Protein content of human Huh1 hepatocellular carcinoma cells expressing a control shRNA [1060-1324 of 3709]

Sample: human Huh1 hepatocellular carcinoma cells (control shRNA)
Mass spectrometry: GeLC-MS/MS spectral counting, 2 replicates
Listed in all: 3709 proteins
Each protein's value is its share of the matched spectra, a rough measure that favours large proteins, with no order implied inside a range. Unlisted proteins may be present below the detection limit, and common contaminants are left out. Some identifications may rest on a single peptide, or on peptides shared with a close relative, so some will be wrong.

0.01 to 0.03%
ACADM, Medium-chain specific acyl-CoA dehydrogenase, mitochondrial [P11310]
ACAT2, Acetyl-CoA acetyltransferase, cytosolic [Q9BWD1]
ACBD3, Golgi resident protein GCP60 [Q9H3P7]
ACOT1, Acyl-coenzyme A thioesterase 1 [Q86TX2]
ACP1, Low molecular weight phosphotyrosine protein phosphatase [P24666]
ACTN3, Alpha-actinin-3 [Q08043]
ACTR1A, Alpha-centractin [P61163]
ADD1, Alpha-adducin [P35611]
ADH5, Alcohol dehydrogenase class-3 [P11766]
ADK, Adenosine kinase [P55263]
ADSL, Adenylosuccinate lyase [P30566]
AFG3L2, Mitochondrial inner membrane m-AAA protease component AFG3L2 [Q9Y4W6]
AIMP1, Aminoacyl tRNA synthase complex-interacting multifunctional protein 1 [Q12904]
AKR1A1, Aldo-keto reductase family 1 member A1 [P14550]
ALDH7A1, Alpha-aminoadipic semialdehyde dehydrogenase [P49419]
ALYREF, THO complex subunit 4 [Q86V81]
ANKFY1, Rabankyrin-5 [Q9P2R3]
ANXA11, Annexin A11 [P50995]
ANXA7, Annexin A7 [P20073]
AP1M1, AP-1 complex subunit mu-1 [Q9BXS5]
ARHGEF2, Rho guanine nucleotide exchange factor 2 [Q92974]
ARL8B, ADP-ribosylation factor-like protein 8B [Q9NVJ2]
ATL3, Atlastin-3 [Q6DD88]
ATP2B2, Plasma membrane calcium-transporting ATPase 2 [Q01814]
ATP5F1C, ATP synthase F(1) complex subunit gamma, mitochondrial [P36542]
BAG2, BAG family molecular chaperone regulator 2 [O95816]
BID, BH3-interacting domain death agonist [P55957]
BLVRA, Biliverdin reductase A [P53004]
BSG, Basigin [P35613]
BTAF1, TATA-binding protein-associated factor 172 [O14981]
C14orf166, UPF0568 protein C14orf166 [CN166_HUMAN]
CAPZA1, F-actin-capping protein subunit alpha-1 [P52907]
CBSL, Cystathionine beta-synthase-like protein [CBSL_HUMAN]
CCDC47, PAT complex subunit CCDC47 [Q96A33]
CCDC88A, Girdin [Q3V6T2]
CD2AP, CD2-associated protein [Q9Y5K6]
CDC37, Hsp90 co-chaperone Cdc37 [Q16543]
CDC42, Cell division control protein 42 homolog [P60953]
CDC73, Parafibromin [Q6P1J9]
CGN, Cingulin [Q9P2M7]
CHD3, Chromodomain-helicase-DNA-binding protein 3 [Q12873]
CHD5, Chromodomain-helicase-DNA-binding protein 5 [Q8TDI0]
CHERP, Calcium homeostasis endoplasmic reticulum protein [Q8IWX8]
CHP1, Calcineurin B homologous protein 1 [Q99653]
CLINT1, Clathrin interactor 1 [Q14677]
CLIP2, CAP-Gly domain-containing linker protein 2 [Q9UDT6]
CNDP2, Cytosolic non-specific dipeptidase [Q96KP4]
CORO7, Coronin-7 [P57737]
CP, Ceruloplasmin [P00450]
CPNE3, Copine-3 [O75131]
CPSF6, Cleavage and polyadenylation specificity factor subunit 6 [Q16630]
CPT2, Carnitine O-palmitoyltransferase 2, mitochondrial [P23786]
CSTF2, Cleavage stimulation factor subunit 2 [P33240]
CTNNA2, Catenin alpha-2 [P26232]
CTSC, Dipeptidyl peptidase 1 [P53634]
CUL4A, Cullin-4A [Q13619]
CYB5R3, NADH-cytochrome b5 reductase 3 [P00387]
CYFIP2, Cytoplasmic FMR1-interacting protein 2 [Q96F07]
CYP4F11, Cytochrome P450 4F11 [Q9HBI6]
DARS2, Aspartate--tRNA ligase, mitochondrial [Q6PI48]
DDT, D-dopachrome decarboxylase [P30046]
DDX18, ATP-dependent RNA helicase DDX18 [Q9NVP1]
DDX24, ATP-dependent RNA helicase DDX24 [Q9GZR7]
DDX6, Probable ATP-dependent RNA helicase DDX6 [P26196]
DEK, Protein DEK [P35659]
DHX16, Pre-mRNA-splicing factor ATP-dependent RNA helicase DHX16 [O60231]
DHX29, ATP-dependent RNA helicase DHX29 [Q7Z478]
DIDO1, Death-inducer obliterator 1 [Q9BTC0]
DIP2B, Disco-interacting protein 2 homolog B [Q9P265]
DNAJA2, DnaJ homolog subfamily A member 2 [O60884]
DNAJC2, DnaJ homolog subfamily C member 2 [Q99543]
DNAJC7, DnaJ homolog subfamily C member 7 [Q99615]
DNM3, Dynamin-3 [Q9UQ16]
DRG1, Developmentally-regulated GTP-binding protein 1 [Q9Y295]
DSTN, Destrin [P60981]
DTYMK, Thymidylate kinase [P23919]
DYNLL1, Dynein light chain 1, cytoplasmic [P63167]
ECHDC1, Ethylmalonyl-CoA decarboxylase [Q9NTX5]
EGFR, Epidermal growth factor receptor [P00533]
EIF2S2, Eukaryotic translation initiation factor 2 subunit 2 [P20042]
EIF3G, Eukaryotic translation initiation factor 3 subunit G [O75821]
EIF3K, Eukaryotic translation initiation factor 3 subunit K [Q9UBQ5]
EIF4G3, Eukaryotic translation initiation factor 4 gamma 3 [O43432]
ENTPD5, Nucleoside diphosphate phosphatase ENTPD5 [O75356]
EPB41L1, Band 4.1-like protein 1 [Q9H4G0]
EPS15L1, Epidermal growth factor receptor substrate 15-like 1 [Q9UBC2]
ERP44, Endoplasmic reticulum resident protein 44 [Q9BS26]
FABP1, Fatty acid-binding protein, liver [P07148]
FAM49B, Protein FAM49B [FA49B_HUMAN]
FERMT2, Fermitin family homolog 2 [Q96AC1]
FKBP3, Peptidyl-prolyl cis-trans isomerase FKBP3 [Q00688]
FYCO1, FYVE and coiled-coil domain-containing protein 1 [Q9BQS8]
G3BP2, Ras GTPase-activating protein-binding protein 2 [Q9UN86]
GAA, Lysosomal alpha-glucosidase [P10253]
GEMIN4, Gem-associated protein 4 [P57678]
GIGYF2, GRB10-interacting GYF protein 2 [Q6Y7W6]
GLDC, Glycine dehydrogenase (decarboxylating), mitochondrial [P23378]
GLOD4, Glyoxalase domain-containing protein 4 [Q9HC38]
GNAI1, Guanine nucleotide-binding protein G(i) subunit alpha-1 [P63096]
GNAI3, Guanine nucleotide-binding protein G(i) subunit alpha-3 [P08754]
GNAS, Guanine nucleotide-binding protein G(s) subunit alpha isoforms XLas [Q5JWF2]
GOLIM4, Golgi integral membrane protein 4 [O00461]
GRPEL1, GrpE protein homolog 1, mitochondrial [Q9HAV7]
GSS, Glutathione synthetase [P48637]
GSTK1, Glutathione S-transferase kappa 1 [Q9Y2Q3]
H2AC4, Histone H2A type 1-B/E [P04908]
HAT1, Histone acetyltransferase type B catalytic subunit [O14929]
HDAC1, Histone deacetylase 1 [Q13547]
HDAC2, Histone deacetylase 2 [Q92769]
HINT1, Adenosine 5'-monophosphoramidase HINT1 [P49773]
HLA-A, HLA class I histocompatibility antigen, A alpha chain [P04439]
HMGB3, High mobility group protein B3 [O15347]
HNRNPAB, Heterogeneous nuclear ribonucleoprotein A/B [Q99729]
HNRNPDL, Heterogeneous nuclear ribonucleoprotein D-like [O14979]
HSDL2, Hydroxysteroid dehydrogenase-like protein 2 [Q6YN16]
HTATIP2, Protein HTATIP2 [Q9BUP3]
IGF2BP1, Insulin-like growth factor 2 mRNA-binding protein 1 [Q9NZI8]
IGF2BP3, Insulin-like growth factor 2 mRNA-binding protein 3 [O00425]
IREB2, Iron-responsive element-binding protein 2 [P48200]
ITGA2, Integrin alpha-2 [P17301]
JUP, Junction plakoglobin [P14923]
KDM1A, Lysine-specific histone demethylase 1A [O60341]
KIF21A, Kinesin-like protein KIF21A [Q7Z4S6]
KIF5C, Kinesin heavy chain isoform 5C [O60282]
KLC1, Kinesin light chain 1 [Q07866]
KPNA4, Importin subunit alpha-3 [O00629]
KPNA6, Importin subunit alpha-7 [O60684]
KRT7, Keratin, type II cytoskeletal 7 [P08729]
LAMC1, Laminin subunit gamma-1 [P11047]
LIMA1, LIM domain and actin-binding protein 1 [Q9UHB6]
LRRC47, Leucine-rich repeat-containing protein 47 [Q8N1G4]
LUC7L2, Putative RNA-binding protein Luc7-like 2 [Q9Y383]
MAGOH, Protein mago nashi homolog [P61326]
MAGOHB, Protein mago nashi homolog 2 [Q96A72]
ME2, NAD-dependent malic enzyme, mitochondrial [P23368]
METAP2, Methionine aminopeptidase 2 [P50579]
MIA2, Melanoma inhibitory activity protein 2 [Q96PC5]
MLEC, Malectin [Q14165]
MON2, Protein MON2 homolog [Q7Z3U7]
MOV10, Helicase MOV-10 [Q9HCE1]
MPST, 3-mercaptopyruvate sulfurtransferase [P25325]
MTA2, Metastasis-associated protein MTA2 [O94776]
MTHFD1L, Monofunctional C1-tetrahydrofolate synthase, mitochondrial [Q6UB35]
MYH11, Myosin-11 [P35749]
MYL12B, Myosin regulatory light chain 12B [O14950]
MYL6, Myosin light polypeptide 6 [P60660]
NAA50, N-alpha-acetyltransferase 50 [Q9GZZ1]
NCAPG, Condensin complex subunit 3 [Q9BPX3]
NDRG1, Protein NDRG1 [Q92597]
NDUFS3, NADH dehydrogenase [ubiquinone] iron-sulfur protein 3, mitochondrial [O75489]
NFKB2, Nuclear factor NF-kappa-B p100 subunit [Q00653]
NMT1, Glycylpeptide N-tetradecanoyltransferase 1 [P30419]
NOL6, Nucleolar protein 6 [Q9H6R4]
NPLOC4, Nuclear protein localization protein 4 homolog [Q8TAT6]
NQO2, Ribosyldihydronicotinamide dehydrogenase [quinone] [P16083]
NUDT5, ADP-sugar pyrophosphatase [Q9UKK9]
NUP160, Nuclear pore complex protein Nup160 [Q12769]
NUP210, Nuclear pore membrane glycoprotein 210 [Q8TEM1]
NUP88, Nuclear pore complex protein Nup88 [Q99567]
OAT, Ornithine aminotransferase, mitochondrial [P04181]
OPLAH, 5-oxoprolinase [O14841]
PALLD, Palladin [Q8WX93]
PAPOLA, Poly(A) polymerase alpha [P51003]
PDCD6, Programmed cell death protein 6 [O75340]
PDE12, 2',5'-phosphodiesterase 12 [Q6L8Q7]
PFKM, ATP-dependent 6-phosphofructokinase, muscle type [P08237]
PGAM4, Probable phosphoglycerate mutase 4 [Q8N0Y7]
PGM2, Phosphopentomutase [Q96G03]
PITPNB, Phosphatidylinositol transfer protein beta isoform [P48739]
PLOD3, Multifunctional procollagen lysine hydroxylase and glycosyltransferase LH3 [O60568]
PMPCA, Mitochondrial-processing peptidase subunit alpha [Q10713]
POLD1, DNA polymerase delta catalytic subunit [P28340]
PON2, Serum paraoxonase/arylesterase 2 [Q15165]
POP1, Ribonucleases P/MRP protein subunit POP1 [Q99575]
PPIF, Peptidyl-prolyl cis-trans isomerase F, mitochondrial [P30405]
PPP2CA, Serine/threonine-protein phosphatase 2A catalytic subunit alpha isoform [P67775]
PPP2CB, Serine/threonine-protein phosphatase 2A catalytic subunit beta isoform [P62714]
PRPS2, Ribose-phosphate pyrophosphokinase 2 [P11908]
PSAP, Prosaposin [P07602]
PSMA3, Proteasome subunit alpha type-3 [P25788]
PSMB6, Proteasome subunit beta type-6 [P28072]
PSMD10, 26S proteasome non-ATPase regulatory subunit 10 [O75832]
PSMD5, 26S proteasome non-ATPase regulatory subunit 5 [Q16401]
PUS1, tRNA pseudouridine synthase A, mitochondrial [TRUA_HUMAN]
RAB13, Ras-related protein Rab-13 [P51153]
RAB6B, Ras-related protein Rab-6B [Q9NRW1]
RAC1, Ras-related C3 botulinum toxin substrate 1 [P63000]
RBM14, RNA-binding protein 14 [Q96PK6]
RBM26, RNA-binding protein 26 [Q5T8P6]
RBM4, RNA-binding protein 4 [Q9BWF3]
RBMXL1, RNA binding motif protein, X-linked-like-1 [Q96E39]
RECQL, ATP-dependent DNA helicase Q1 [P46063]
RGPD5, RANBP2-like and GRIP domain-containing protein 5/6 [Q99666]
RHOA, Transforming protein RhoA [P61586]
RHOC, Rho-related GTP-binding protein RhoC [P08134]
RPA2, Replication protein A 32 kDa subunit [P15927]
RPL14, Large ribosomal subunit protein eL14 [P50914]
RPL22, Large ribosomal subunit protein eL22 [P35268]
RPL24, Large ribosomal subunit protein eL24 [P83731]
RPL27A, Large ribosomal subunit protein uL15 [P46776]
RPL38, Large ribosomal subunit protein eL38 [P63173]
RPS12, Small ribosomal subunit protein eS12 [P25398]
RPS24, Small ribosomal subunit protein eS24 [P62847]
RPS27, Small ribosomal subunit protein eS27 [P42677]
RPS4Y1, Small ribosomal subunit protein eS4, Y isoform 1 [P22090]
RPS6KA1, Ribosomal protein S6 kinase alpha-1 [Q15418]
SAFB, Scaffold attachment factor B1 [Q15424]
SAFB2, Scaffold attachment factor B2 [Q14151]
SBDS, Ribosome maturation protein SBDS [Q9Y3A5]
SCAMP3, Secretory carrier-associated membrane protein 3 [O14828]
SEC23B, Protein transport protein Sec23B [Q15437]
SEC63, Translocation protein SEC63 homolog [Q9UGP8]
SEPTIN11, Septin-11 [Q9NVA2]
SERPINB1, Leukocyte elastase inhibitor [P30740]
SLC16A1, Monocarboxylate transporter 1 [P53985]
SLC25A12, Calcium-binding mitochondrial carrier protein Aralar1 [CMC1_HUMAN]
SLC25A18, Mitochondrial glutamate carrier 2 [Q9H1K4]
SLIRP, SRA stem-loop-interacting RNA-binding protein, mitochondrial [Q9GZT3]
SMU1, WD40 repeat-containing protein SMU1 [Q2TAY7]
SNRPA, U1 small nuclear ribonucleoprotein A [P09012]
SNX1, Sorting nexin-1 [Q13596]
SPR, Sepiapterin reductase [P35270]
SRP54, Signal recognition particle subunit SRP54 [P61011]
SRPRB, Signal recognition particle receptor subunit beta [Q9Y5M8]
SRSF6, Serine/arginine-rich splicing factor 6 [Q13247]
SRSF7, Serine/arginine-rich splicing factor 7 [Q16629]
STAT3, Signal transducer and activator of transcription 3 [P40763]
STRBP, Spermatid perinuclear RNA-binding protein [Q96SI9]
STT3B, Dolichyl-diphosphooligosaccharide--protein glycosyltransferase subunit STT3B [Q8TCJ2]
SUGT1, Protein SGT1 homolog [Q9Y2Z0]
SULT1A1, Sulfotransferase 1A1 [P50225]
SUPT5H, Transcription elongation factor SPT5 [O00267]
SURF4, Surfeit locus protein 4 [O15260]
TBCD, Tubulin-specific chaperone D [Q9BTW9]
TBRG4, Protein TBRG4 [TBRG4_HUMAN]
TEX10, Testis-expressed protein 10 [Q9NXF1]
THOP1, Thimet oligopeptidase [P52888]
TIMM44, Mitochondrial import inner membrane translocase subunit TIM44 [O43615]
TIPRL, TIP41-like protein [O75663]
TKFC, Triokinase/FMN cyclase [Q3LXA3]
TMED10, Transmembrane emp24 domain-containing protein 10 [P49755]
TMF1, TATA element modulatory factor [P82094]
TMX2, Thioredoxin-related transmembrane protein 2 [Q9Y320]
TNPO2, Transportin-2 [O14787]
TOMM34, Mitochondrial import receptor subunit TOM34 [Q15785]
TPM4, Tropomyosin alpha-4 chain [P67936]
TRIP11, Thyroid receptor-interacting protein 11 [Q15643]
TSN, Translin [Q15631]
TSNAX, Translin-associated protein X [Q99598]
UBE2K, Ubiquitin-conjugating enzyme E2 K [P61086]
UBE2L3, Ubiquitin-conjugating enzyme E2 L3 [P68036]
UBE4B, Ubiquitin conjugation factor E4 B [O95155]
UBQLN2, Ubiquilin-2 [Q9UHD9]
UBQLN4, Ubiquilin-4 [Q9NRR5]
UQCRFS1, Cytochrome b-c1 complex subunit Rieske, mitochondrial [P47985]
URB1, Nucleolar pre-ribosomal-associated protein 1 [O60287]
UROD, Uroporphyrinogen decarboxylase [P06132]
VBP1, Prefoldin subunit 3 [P61758]
VWA8, von Willebrand factor A domain-containing protein 8 [A3KMH1]
WDHD1, WD repeat and HMG-box DNA-binding protein 1 [O75717]
XPNPEP1, Xaa-Pro aminopeptidase 1 [Q9NQW7]
XPO7, Exportin-7 [Q9UIA9]
YBX3, Y-box-binding protein 3 [P16989]
ZNFX1, NFX1-type zinc finger-containing protein 1 [Q9P2E3]
ZYX, Zyxin [Q15942]